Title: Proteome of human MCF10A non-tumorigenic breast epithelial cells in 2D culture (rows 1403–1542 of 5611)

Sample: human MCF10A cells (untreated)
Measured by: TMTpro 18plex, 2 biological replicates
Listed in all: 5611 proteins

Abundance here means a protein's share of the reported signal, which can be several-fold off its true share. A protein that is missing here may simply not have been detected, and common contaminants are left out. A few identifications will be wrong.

{"Rank": 1403, "Gene": "ELAVL1", "Protein id": "Q15717", "Protein name": "ELAV-like protein 1", "Share (ppm)": 200}
{"Rank": 1404, "Gene": "AKAP13", "Protein id": "Q12802", "Protein name": "A-kinase anchor protein 13", "Share (ppm)": 200}
{"Rank": 1405, "Gene": "LIMA1", "Protein id": "Q9UHB6", "Protein name": "LIM domain and actin-binding protein 1", "Share (ppm)": 200}
{"Rank": 1406, "Gene": "TCAF1", "Protein id": "Q9Y4C2", "Protein name": "TRPM8 channel-associated factor 1", "Share (ppm)": 200}
{"Rank": 1407, "Gene": "HM13", "Protein id": "Q8TCT9", "Protein name": "Signal peptide peptidase", "Share (ppm)": 200}
{"Rank": 1408, "Gene": "TTC1", "Protein id": "Q99614", "Protein name": "Tetratricopeptide repeat protein 1", "Share (ppm)": 200}
{"Rank": 1409, "Gene": "YWHAB", "Protein id": "P31946", "Protein name": "14-3-3 protein beta/alpha", "Share (ppm)": 200}
{"Rank": 1410, "Gene": "TMA16", "Protein id": "Q96EY4", "Protein name": "Translation machinery-associated protein 16", "Share (ppm)": 200}
{"Rank": 1411, "Gene": "ATP5PB", "Protein id": "P24539", "Protein name": "ATP synthase peripheral stalk subunit b, mitochondrial", "Share (ppm)": 200}
{"Rank": 1412, "Gene": "F11R", "Protein id": "Q9Y624", "Protein name": "Junctional adhesion molecule A", "Share (ppm)": 200}
{"Rank": 1413, "Gene": "CNBP", "Protein id": "P62633", "Protein name": "CCHC-type zinc finger nucleic acid binding protein", "Share (ppm)": 200}
{"Rank": 1414, "Gene": "ARHGDIB", "Protein id": "P52566", "Protein name": "Rho GDP-dissociation inhibitor 2", "Share (ppm)": 200}
{"Rank": 1415, "Gene": "AP1M1", "Protein id": "Q9BXS5", "Protein name": "AP-1 complex subunit mu-1", "Share (ppm)": 200}
{"Rank": 1416, "Gene": "DNTTIP2", "Protein id": "Q5QJE6", "Protein name": "Deoxynucleotidyltransferase terminal-interacting protein 2", "Share (ppm)": 200}
{"Rank": 1417, "Gene": "FADS2", "Protein id": "O95864", "Protein name": "Acyl-CoA 6-desaturase", "Share (ppm)": 200}
{"Rank": 1418, "Gene": "UBR2", "Protein id": "Q8IWV8", "Protein name": "E3 ubiquitin-protein ligase UBR2", "Share (ppm)": 200}
{"Rank": 1419, "Gene": "CPSF2", "Protein id": "Q9P2I0", "Protein name": "Cleavage and polyadenylation specificity factor subunit 2", "Share (ppm)": 200}
{"Rank": 1420, "Gene": "NOA1", "Protein id": "Q8NC60", "Protein name": "Nitric oxide-associated protein 1", "Share (ppm)": 200}
{"Rank": 1421, "Gene": "ERP29", "Protein id": "P30040", "Protein name": "Endoplasmic reticulum resident protein 29", "Share (ppm)": 200}
{"Rank": 1422, "Gene": "TPD52", "Protein id": "P55327", "Protein name": "Tumor protein D52", "Share (ppm)": 200}
{"Rank": 1423, "Gene": "POLD3", "Protein id": "Q15054", "Protein name": "DNA polymerase delta subunit 3", "Share (ppm)": 200}
{"Rank": 1424, "Gene": "TMX1", "Protein id": "Q9H3N1", "Protein name": "Thioredoxin-related transmembrane protein 1", "Share (ppm)": 190}
{"Rank": 1425, "Gene": "MYH14", "Protein id": "Q7Z406", "Protein name": "Myosin-14", "Share (ppm)": 190}
{"Rank": 1426, "Gene": "SNRPB", "Protein id": "P14678", "Protein name": "Small nuclear ribonucleoprotein-associated proteins B and B'", "Share (ppm)": 190}
{"Rank": 1427, "Gene": "PLOD1", "Protein id": "Q02809", "Protein name": "Procollagen-lysine,2-oxoglutarate 5-dioxygenase 1", "Share (ppm)": 190}
{"Rank": 1428, "Gene": "CDC16", "Protein id": "Q13042", "Protein name": "Cell division cycle protein 16 homolog", "Share (ppm)": 190}
{"Rank": 1429, "Gene": "FAS", "Protein id": "P25445", "Protein name": "Tumor necrosis factor receptor superfamily member 6", "Share (ppm)": 190}
{"Rank": 1430, "Gene": "BIN1", "Protein id": "O00499", "Protein name": "Myc box-dependent-interacting protein 1", "Share (ppm)": 190}
{"Rank": 1431, "Gene": "PARVA", "Protein id": "Q9NVD7", "Protein name": "Alpha-parvin", "Share (ppm)": 190}
{"Rank": 1432, "Gene": "NOP9", "Protein id": "Q86U38", "Protein name": "Nucleolar protein 9", "Share (ppm)": 190}
{"Rank": 1433, "Gene": "UBL4A", "Protein id": "P11441", "Protein name": "Ubiquitin-like protein 4A", "Share (ppm)": 190}
{"Rank": 1434, "Gene": "CMTR2", "Protein id": "Q8IYT2", "Protein name": "Cap-specific mRNA (nucleoside-2'-O-)-methyltransferase 2", "Share (ppm)": 190}
{"Rank": 1435, "Gene": "ARHGAP35", "Protein id": "Q9NRY4", "Protein name": "Rho GTPase-activating protein 35", "Share (ppm)": 190}
{"Rank": 1436, "Gene": "THG1L", "Protein id": "Q9NWX6", "Protein name": "Probable tRNA(His) guanylyltransferase", "Share (ppm)": 190}
{"Rank": 1437, "Gene": "CWF19L1", "Protein id": "Q69YN2", "Protein name": "CWF19-like protein 1", "Share (ppm)": 190}
{"Rank": 1438, "Gene": "RTF1", "Protein id": "Q92541", "Protein name": "RNA polymerase-associated protein RTF1 homolog", "Share (ppm)": 190}
{"Rank": 1439, "Gene": "GOLGA2", "Protein id": "Q08379", "Protein name": "Golgin subfamily A member 2", "Share (ppm)": 190}
{"Rank": 1440, "Gene": "PDLIM1", "Protein id": "O00151", "Protein name": "PDZ and LIM domain protein 1", "Share (ppm)": 190}
{"Rank": 1441, "Gene": "SARG", "Protein id": "Q9BW04", "Protein name": "Specifically androgen-regulated gene protein", "Share (ppm)": 190}
{"Rank": 1442, "Gene": "MTPN", "Protein id": "P58546", "Protein name": "Myotrophin", "Share (ppm)": 190}
{"Rank": 1443, "Gene": "RAB10", "Protein id": "P61026", "Protein name": "Ras-related protein Rab-10", "Share (ppm)": 190}
{"Rank": 1444, "Gene": "HIP1R", "Protein id": "O75146", "Protein name": "Huntingtin-interacting protein 1-related protein", "Share (ppm)": 190}
{"Rank": 1445, "Gene": "CNOT9", "Protein id": "Q92600", "Protein name": "CCR4-NOT transcription complex subunit 9", "Share (ppm)": 190}
{"Rank": 1446, "Gene": "ACSF3", "Protein id": "Q4G176", "Protein name": "Malonate--CoA ligase ACSF3, mitochondrial", "Share (ppm)": 190}
{"Rank": 1447, "Gene": "NOL10", "Protein id": "Q9BSC4", "Protein name": "Nucleolar protein 10", "Share (ppm)": 190}
{"Rank": 1448, "Gene": "SMARCAD1", "Protein id": "Q9H4L7", "Protein name": "SWI/SNF-related matrix-associated actin-dependent regulator of chromatin subfamily A containing DEAD/H box 1", "Share (ppm)": 190}
{"Rank": 1449, "Gene": "DBN1", "Protein id": "Q16643", "Protein name": "Drebrin", "Share (ppm)": 190}
{"Rank": 1450, "Gene": "PRRC2A", "Protein id": "P48634", "Protein name": "Protein PRRC2A", "Share (ppm)": 190}
{"Rank": 1451, "Gene": "RBM14", "Protein id": "Q96PK6", "Protein name": "RNA-binding protein 14", "Share (ppm)": 190}
{"Rank": 1452, "Gene": "USP8", "Protein id": "P40818", "Protein name": "Ubiquitin carboxyl-terminal hydrolase 8", "Share (ppm)": 190}
{"Rank": 1453, "Gene": "GNAS", "Protein id": "Q5JWF2", "Protein name": "Guanine nucleotide-binding protein G(s) subunit alpha isoforms XLas", "Share (ppm)": 190}
{"Rank": 1454, "Gene": "RFC1", "Protein id": "P35251", "Protein name": "Replication factor C subunit 1", "Share (ppm)": 190}
{"Rank": 1455, "Gene": "TBL1XR1", "Protein id": "Q9BZK7", "Protein name": "F-box-like/WD repeat-containing protein TBL1XR1", "Share (ppm)": 190}
{"Rank": 1456, "Gene": "CMBL", "Protein id": "Q96DG6", "Protein name": "Carboxymethylenebutenolidase homolog", "Share (ppm)": 190}
{"Rank": 1457, "Gene": "SEC23IP", "Protein id": "Q9Y6Y8", "Protein name": "SEC23-interacting protein", "Share (ppm)": 190}
{"Rank": 1458, "Gene": "NUP88", "Protein id": "Q99567", "Protein name": "Nuclear pore complex protein Nup88", "Share (ppm)": 190}
{"Rank": 1459, "Gene": "ACTR10", "Protein id": "Q9NZ32", "Protein name": "Actin-related protein 10", "Share (ppm)": 190}
{"Rank": 1460, "Gene": "TRMT5", "Protein id": "Q32P41", "Protein name": "tRNA (guanine(37)-N(1))-methyltransferase", "Share (ppm)": 190}
{"Rank": 1461, "Gene": "SUGP2", "Protein id": "Q8IX01", "Protein name": "SURP and G-patch domain-containing protein 2", "Share (ppm)": 190}
{"Rank": 1462, "Gene": "SPTBN2", "Protein id": "O15020", "Protein name": "Spectrin beta chain, non-erythrocytic 2", "Share (ppm)": 190}
{"Rank": 1463, "Gene": "CSNK2A1", "Protein id": "P68400", "Protein name": "Casein kinase II subunit alpha", "Share (ppm)": 190}
{"Rank": 1464, "Gene": "PSMB3", "Protein id": "P49720", "Protein name": "Proteasome subunit beta type-3", "Share (ppm)": 190}
{"Rank": 1465, "Gene": "MRRF", "Protein id": "Q96E11", "Protein name": "Ribosome-recycling factor, mitochondrial", "Share (ppm)": 190}
{"Rank": 1466, "Gene": "RAB21", "Protein id": "Q9UL25", "Protein name": "Ras-related protein Rab-21", "Share (ppm)": 190}
{"Rank": 1467, "Gene": "EXOC1", "Protein id": "Q9NV70", "Protein name": "Exocyst complex component 1", "Share (ppm)": 190}
{"Rank": 1468, "Gene": "NLRP2", "Protein id": "Q9NX02", "Protein name": "NACHT, LRR and PYD domains-containing protein 2", "Share (ppm)": 190}
{"Rank": 1469, "Gene": "FAHD1", "Protein id": "Q6P587", "Protein name": "Oxaloacetate tautomerase FAHD1, mitochondrial", "Share (ppm)": 190}
{"Rank": 1470, "Gene": "MLEC", "Protein id": "Q14165", "Protein name": "Malectin", "Share (ppm)": 190}
{"Rank": 1471, "Gene": "SRP9", "Protein id": "P49458", "Protein name": "Signal recognition particle 9 kDa protein", "Share (ppm)": 190}
{"Rank": 1472, "Gene": "AGO2", "Protein id": "Q9UKV8", "Protein name": "Protein argonaute-2", "Share (ppm)": 190}
{"Rank": 1473, "Gene": "PRORP", "Protein id": "O15091", "Protein name": "Mitochondrial ribonuclease P catalytic subunit", "Share (ppm)": 190}
{"Rank": 1474, "Gene": "ARPC4", "Protein id": "P59998", "Protein name": "Actin-related protein 2/3 complex subunit 4", "Share (ppm)": 190}
{"Rank": 1475, "Gene": "TFAM", "Protein id": "Q00059", "Protein name": "Transcription factor A, mitochondrial", "Share (ppm)": 190}
{"Rank": 1476, "Gene": "ATM", "Protein id": "Q13315", "Protein name": "Serine-protein kinase ATM", "Share (ppm)": 190}
{"Rank": 1477, "Gene": "CPVL", "Protein id": "Q9H3G5", "Protein name": "Probable serine carboxypeptidase CPVL", "Share (ppm)": 190}
{"Rank": 1478, "Gene": "KIF13B", "Protein id": "Q9NQT8", "Protein name": "Kinesin-like protein KIF13B", "Share (ppm)": 190}
{"Rank": 1479, "Gene": "SUPT6H", "Protein id": "Q7KZ85", "Protein name": "Transcription elongation factor SPT6", "Share (ppm)": 190}
{"Rank": 1480, "Gene": "TRIM47", "Protein id": "Q96LD4", "Protein name": "E3 ubiquitin-protein ligase TRIM47", "Share (ppm)": 190}
{"Rank": 1481, "Gene": "SNX2", "Protein id": "O60749", "Protein name": "Sorting nexin-2", "Share (ppm)": 190}
{"Rank": 1482, "Gene": "AKAP9", "Protein id": "Q99996", "Protein name": "A-kinase anchor protein 9", "Share (ppm)": 190}
{"Rank": 1483, "Gene": "ITPRID2", "Protein id": "P28290", "Protein name": "Protein ITPRID2", "Share (ppm)": 190}
{"Rank": 1484, "Gene": "MVK", "Protein id": "Q03426", "Protein name": "Mevalonate kinase", "Share (ppm)": 190}
{"Rank": 1485, "Gene": "PTK2", "Protein id": "Q05397", "Protein name": "Focal adhesion kinase 1", "Share (ppm)": 190}
{"Rank": 1486, "Gene": "PLCB3", "Protein id": "Q01970", "Protein name": "1-phosphatidylinositol 4,5-bisphosphate phosphodiesterase beta-3", "Share (ppm)": 190}
{"Rank": 1487, "Gene": "AGK", "Protein id": "Q53H12", "Protein name": "Acylglycerol kinase, mitochondrial", "Share (ppm)": 190}
{"Rank": 1488, "Gene": "NTPCR", "Protein id": "Q9BSD7", "Protein name": "Cancer-related nucleoside-triphosphatase", "Share (ppm)": 190}
{"Rank": 1489, "Gene": "TMEM263", "Protein id": "Q8WUH6", "Protein name": "Transmembrane protein 263", "Share (ppm)": 190}
{"Rank": 1490, "Gene": "RNASEH2B", "Protein id": "Q5TBB1", "Protein name": "Ribonuclease H2 subunit B", "Share (ppm)": 190}
{"Rank": 1491, "Gene": "EDF1", "Protein id": "O60869", "Protein name": "Endothelial differentiation-related factor 1", "Share (ppm)": 190}
{"Rank": 1492, "Gene": "GNL1", "Protein id": "P36915", "Protein name": "Guanine nucleotide-binding protein-like 1", "Share (ppm)": 190}
{"Rank": 1493, "Gene": "PRPF31", "Protein id": "Q8WWY3", "Protein name": "U4/U6 small nuclear ribonucleoprotein Prp31", "Share (ppm)": 190}
{"Rank": 1494, "Gene": "TXLNA", "Protein id": "P40222", "Protein name": "Alpha-taxilin", "Share (ppm)": 190}
{"Rank": 1495, "Gene": "SART1", "Protein id": "O43290", "Protein name": "U4/U6.U5 tri-snRNP-associated protein 1", "Share (ppm)": 190}
{"Rank": 1496, "Gene": "HNRNPH3", "Protein id": "P31942", "Protein name": "Heterogeneous nuclear ribonucleoprotein H3", "Share (ppm)": 190}
{"Rank": 1497, "Gene": "PKN2", "Protein id": "Q16513", "Protein name": "Serine/threonine-protein kinase N2", "Share (ppm)": 190}
{"Rank": 1498, "Gene": "RIC8A", "Protein id": "Q9NPQ8", "Protein name": "Chaperone Ric-8A", "Share (ppm)": 190}
{"Rank": 1499, "Gene": "STT3B", "Protein id": "Q8TCJ2", "Protein name": "Dolichyl-diphosphooligosaccharide--protein glycosyltransferase subunit STT3B", "Share (ppm)": 190}
{"Rank": 1500, "Gene": "EXOC8", "Protein id": "Q8IYI6", "Protein name": "Exocyst complex component 8", "Share (ppm)": 180}
{"Rank": 1501, "Gene": "PKP2", "Protein id": "Q99959", "Protein name": "Plakophilin-2", "Share (ppm)": 180}
{"Rank": 1502, "Gene": "SART3", "Protein id": "Q15020", "Protein name": "Spliceosome associated factor 3, U4/U6 recycling protein", "Share (ppm)": 180}
{"Rank": 1503, "Gene": "NF1", "Protein id": "P21359", "Protein name": "Neurofibromin", "Share (ppm)": 180}
{"Rank": 1504, "Gene": "HEATR3", "Protein id": "Q7Z4Q2", "Protein name": "HEAT repeat-containing protein 3", "Share (ppm)": 180}
{"Rank": 1505, "Gene": "SNX3", "Protein id": "O60493", "Protein name": "Sorting nexin-3", "Share (ppm)": 180}
{"Rank": 1506, "Gene": "PFDN5", "Protein id": "Q99471", "Protein name": "Prefoldin subunit 5", "Share (ppm)": 180}
{"Rank": 1507, "Gene": "ECHDC1", "Protein id": "Q9NTX5", "Protein name": "Ethylmalonyl-CoA decarboxylase", "Share (ppm)": 180}
{"Rank": 1508, "Gene": "GNA11", "Protein id": "P29992", "Protein name": "Guanine nucleotide-binding protein subunit alpha-11", "Share (ppm)": 180}
{"Rank": 1509, "Gene": "PSMA3", "Protein id": "P25788", "Protein name": "Proteasome subunit alpha type-3", "Share (ppm)": 180}
{"Rank": 1510, "Gene": "RBM6", "Protein id": "P78332", "Protein name": "RNA-binding protein 6", "Share (ppm)": 180}
{"Rank": 1511, "Gene": "CCDC47", "Protein id": "Q96A33", "Protein name": "PAT complex subunit CCDC47", "Share (ppm)": 180}
{"Rank": 1512, "Gene": "SLC25A22", "Protein id": "Q9H936", "Protein name": "Mitochondrial glutamate carrier 1", "Share (ppm)": 180}
{"Rank": 1513, "Gene": "GTF3C2", "Protein id": "Q8WUA4", "Protein name": "General transcription factor 3C polypeptide 2", "Share (ppm)": 180}
{"Rank": 1514, "Gene": "RFC5", "Protein id": "P40937", "Protein name": "Replication factor C subunit 5", "Share (ppm)": 180}
{"Rank": 1515, "Gene": "USP47", "Protein id": "Q96K76", "Protein name": "Ubiquitin carboxyl-terminal hydrolase 47", "Share (ppm)": 180}
{"Rank": 1516, "Gene": "IRF6", "Protein id": "O14896", "Protein name": "Interferon regulatory factor 6", "Share (ppm)": 180}
{"Rank": 1517, "Gene": "PHAX", "Protein id": "Q9H814", "Protein name": "Phosphorylated adapter RNA export protein", "Share (ppm)": 180}
{"Rank": 1518, "Gene": "VPS50", "Protein id": "Q96JG6", "Protein name": "Syndetin", "Share (ppm)": 180}
{"Rank": 1519, "Gene": "MRPL37", "Protein id": "Q9BZE1", "Protein name": "Large ribosomal subunit protein mL37", "Share (ppm)": 180}
{"Rank": 1520, "Gene": "IK", "Protein id": "Q13123", "Protein name": "Protein Red", "Share (ppm)": 180}
{"Rank": 1521, "Gene": "MRPS2", "Protein id": "Q9Y399", "Protein name": "Small ribosomal subunit protein uS2m", "Share (ppm)": 180}
{"Rank": 1522, "Gene": "BCLAF1", "Protein id": "Q9NYF8", "Protein name": "Bcl-2-associated transcription factor 1", "Share (ppm)": 180}
{"Rank": 1523, "Gene": "PSMB4", "Protein id": "P28070", "Protein name": "Proteasome subunit beta type-4", "Share (ppm)": 180}
{"Rank": 1524, "Gene": "TFB1M", "Protein id": "Q8WVM0", "Protein name": "Dimethyladenosine transferase 1, mitochondrial", "Share (ppm)": 180}
{"Rank": 1525, "Gene": "PACS1", "Protein id": "Q6VY07", "Protein name": "Phosphofurin acidic cluster sorting protein 1", "Share (ppm)": 180}
{"Rank": 1526, "Gene": "FHOD1", "Protein id": "Q9Y613", "Protein name": "FH1/FH2 domain-containing protein 1", "Share (ppm)": 180}
{"Rank": 1527, "Gene": "HDHD5", "Protein id": "Q9BXW7", "Protein name": "Haloacid dehalogenase-like hydrolase domain-containing 5", "Share (ppm)": 180}
{"Rank": 1528, "Gene": "ATP2B1", "Protein id": "P20020", "Protein name": "Plasma membrane calcium-transporting ATPase 1", "Share (ppm)": 180}
{"Rank": 1529, "Gene": "PHIP", "Protein id": "Q8WWQ0", "Protein name": "PH-interacting protein", "Share (ppm)": 180}
{"Rank": 1530, "Gene": "ORC5", "Protein id": "O43913", "Protein name": "Origin recognition complex subunit 5", "Share (ppm)": 180}
{"Rank": 1531, "Gene": "HMGN1", "Protein id": "P05114", "Protein name": "Non-histone chromosomal protein HMG-14", "Share (ppm)": 180}
{"Rank": 1532, "Gene": "COG1", "Protein id": "Q8WTW3", "Protein name": "Conserved oligomeric Golgi complex subunit 1", "Share (ppm)": 180}
{"Rank": 1533, "Gene": "S100A13", "Protein id": "Q99584", "Protein name": "Protein S100-A13", "Share (ppm)": 180}
{"Rank": 1534, "Gene": "MMUT", "Protein id": "P22033", "Protein name": "Methylmalonyl-CoA mutase, mitochondrial", "Share (ppm)": 180}
{"Rank": 1535, "Gene": "MRPS23", "Protein id": "Q9Y3D9", "Protein name": "Small ribosomal subunit protein mS23", "Share (ppm)": 180}
{"Rank": 1536, "Gene": "PSTPIP2", "Protein id": "Q9H939", "Protein name": "Proline-serine-threonine phosphatase-interacting protein 2", "Share (ppm)": 180}
{"Rank": 1537, "Gene": "MAGOH", "Protein id": "P61326", "Protein name": "Protein mago nashi homolog", "Share (ppm)": 180}
{"Rank": 1538, "Gene": "AARSD1", "Protein id": "Q9BTE6", "Protein name": "Alanyl-tRNA editing protein Aarsd1", "Share (ppm)": 180}
{"Rank": 1539, "Gene": "MRPL19", "Protein id": "P49406", "Protein name": "Large ribosomal subunit protein bL19m", "Share (ppm)": 180}
{"Rank": 1540, "Gene": "ZMYM4", "Protein id": "Q5VZL5", "Protein name": "Zinc finger MYM-type protein 4", "Share (ppm)": 180}
{"Rank": 1541, "Gene": "AATF", "Protein id": "Q9NY61", "Protein name": "Protein AATF", "Share (ppm)": 180}
{"Rank": 1542, "Gene": "LYAR", "Protein id": "Q9NX58", "Protein name": "Cell growth-regulating nucleolar protein", "Share (ppm)": 180}